## Bos taurus LOC535277 protein (LOC535277)

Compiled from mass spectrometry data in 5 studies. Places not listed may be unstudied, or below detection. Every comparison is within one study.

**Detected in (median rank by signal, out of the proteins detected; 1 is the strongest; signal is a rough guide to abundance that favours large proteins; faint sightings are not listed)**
* testis  #150 of 4400 (1 study)
* skeletal muscle  #110 of 940 (1 study)
* anterior pituitary  #810 of 3800 (1 study)
* cumulus cells  #710 of 2100 (1 study)
* endometrial epithelial cells  #680 of 1700 (1 study)